Caenorhabditis elegans Nucleolar protein 6 (nol-6)

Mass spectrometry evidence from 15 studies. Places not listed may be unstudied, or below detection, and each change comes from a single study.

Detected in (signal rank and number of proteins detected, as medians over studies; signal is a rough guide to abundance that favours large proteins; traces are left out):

  gonad | rank 470 of 2500 (1 study)
  young adult | rank 1200 of 5200 (2 studies, 1100 to 1300)
  whole animal | rank 1300 of 5000 (3 studies, 1200 to 2500)
  larva | rank 1300 of 3300 (1 study)
  whole body | rank 2400 of 5200 (2 studies)
  whole organism | rank 2300 of 4500 (3 studies, 1900 to 3000)

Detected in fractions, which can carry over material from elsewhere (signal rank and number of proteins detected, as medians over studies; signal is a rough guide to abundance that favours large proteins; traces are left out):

  whole animal, insoluble fraction | rank 1100 of 3900 (1 study)

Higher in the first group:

  whole adult Caenorhabditis elegans worms fed E. coli HT115 | ncl-1 RNAi vs control RNAi at adult day 2 | 1.9× (n=5)
  whole adult Caenorhabditis elegans worms fed E. coli HT115 | ncl-1 RNAi vs control RNAi at adult day 6 | 2.4× (n=5)
  whole adult Caenorhabditis elegans worms fed E. coli HT115 | ncl-1 RNAi vs control RNAi at adult day 12 | 1.6× (n=5)

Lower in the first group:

  whole L1 larvae of Caenorhabditis elegans (wild type N2) | UV-B (60 mJ/cm2, 6 h) vs mock treatment | 1.8× (n=5)
  whole L1 larvae of Caenorhabditis elegans lin-52(n771) mutants | UV-B (60 mJ/cm2, 6 h) vs mock treatment | 1.9× (n=5)
  insoluble protein aggregates from Caenorhabditis elegans | day 6 vs day 0, wild type | 2.9× (n=3)
  whole adult Caenorhabditis elegans worms fed E. coli HT115 | tif-1A RNAi vs control RNAi at adult day 12 | 6× (n=5)

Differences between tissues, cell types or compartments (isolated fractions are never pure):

  Caenorhabditis elegans | gonad vs intestine, single-worm tissue | 58× higher (n=6)
  Caenorhabditis elegans | gonad vs intestine, tissue pooled from five worms | 12× higher (n=4)